Title: ncx-1, Na/Ca eXchangers, Caenorhabditis elegans

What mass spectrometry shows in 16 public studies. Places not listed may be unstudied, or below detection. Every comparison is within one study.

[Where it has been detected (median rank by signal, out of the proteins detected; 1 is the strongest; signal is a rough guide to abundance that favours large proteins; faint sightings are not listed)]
- young adult; rank 1700 of 5200 (2 studies, 1600 to 1800)
- whole organism; rank 2000 of 3700 (6 studies, 480 to 2700)
- whole animal; rank 2600 of 5500 (2 studies, 2200 to 2900)
- dauer larva; rank 2100 of 3100 (1 study)
- whole body; rank 2700 of 5100 (4 studies, 2400 to 3000)

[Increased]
- polysome fraction of Caenorhabditis elegans; GCN1 mutant vs wild type, young: 1.9-fold (n=3)
- whole adult C. elegans worms; daf-2(e1370) vs wild type, both at day 15 of adulthood: 2.5-fold (n=4)

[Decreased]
- insoluble protein aggregates from Caenorhabditis elegans; day 6 vs day 0, wild type: 2.2-fold (n=3)
- whole adult C. elegans worms; day 5 vs day 1 of adulthood, wild type: 2.1-fold (n=4)
- whole adult C. elegans worms; day 15 vs day 1 of adulthood, wild type: 2.7-fold (n=4)

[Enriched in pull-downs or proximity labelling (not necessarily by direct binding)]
- streptavidin pull-downs of biotinylated proteins from whole L4/young adult Caenorhabditis elegans MP3 strain; SUTU-7::TurboID pull-down vs SEC-61.B TurboID control: 2.8-fold (n=3)
- streptavidin pull-downs of biotinylated proteins from whole L4/young adult Caenorhabditis elegans MP3 strain; SUTU-7::TurboID pull-down in maco-1 mutant vs SEC-61.B TurboID control: 3.6-fold (n=3)